hslV (ATP-dependent protease subunit HslV), Pseudomonas putida

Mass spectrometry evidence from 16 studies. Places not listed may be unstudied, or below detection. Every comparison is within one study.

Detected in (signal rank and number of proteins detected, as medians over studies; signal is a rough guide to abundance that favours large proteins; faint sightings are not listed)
  cultured cells: #720 of 2000 (16 studies, middle half 540 to 810)

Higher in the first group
  isoprenol vs no isoprenol — Pseudomonas putida KT2440 strain HGL0500 cultured in M9 glucose medium — 1.6x (n=3)
  isoprenol vs no isoprenol — Pseudomonas putida KT2440 strain HGL0640 cultured in M9 glucose medium — 1.5x (n=3)
  2 g/L isoprenol vs glucose — Pseudomonas putida KT2440 wild-type cells carrying plasmid pTE518 — 1.8x (n=2)

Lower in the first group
  gacA deletion vs parent strain — engineered Pseudomonas putida KT2440 strain 2162 cells — 2x (n=4)
  evolved strain LSM1 vs parental strain JE3692, both in glucose minimal medium — cells of engineered Pseudomonas putida KT2440 strains — 1.6x (n=4)
  48 h vs 8 h in deepwell plates — Pseudomonas putida KT2440 engineered strain 2595 — 1.7x (n=3)
  24 h vs 8 h in tubes — Pseudomonas putida KT2440 engineered strain 2595 — 1.5x (n=3)
  30 mM NaF vs no NaF in PP_3125 deletion — Pseudomonas putida KT2440 cells in early exponential growth — 2.1x (n=3)
  0.2 mM NaF vs no NaF in crcB deletion — Pseudomonas putida KT2440 cells in early exponential growth — 1.6x (n=3)